STX16 – Syntaxin 16 in Sus scrofa

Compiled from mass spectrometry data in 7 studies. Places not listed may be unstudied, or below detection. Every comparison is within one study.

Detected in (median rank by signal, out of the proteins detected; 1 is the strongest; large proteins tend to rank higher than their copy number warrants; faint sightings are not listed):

  pancreas | rank 3100 of 6500 (2 studies, 2500 to 3600)
  anterior pituitary cells | rank 3300 of 6400 (1 study)
  caudate nucleus | rank 3000 of 5100 (1 study)
  pancreatic ductal organoids | rank 3900 of 8300 (1 study)
  cerebral cortex | rank 3000 of 4600 (1 study)

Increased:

  backfat of Ningxiang barrow pigs | 360 days vs 60 days of age | 1.5× (n=3)
  longissimus dorsi muscle of small-body Lijiang pigs | 6 months vs 0 months old, small-body Lijiang pigs | 2.1× (n=3)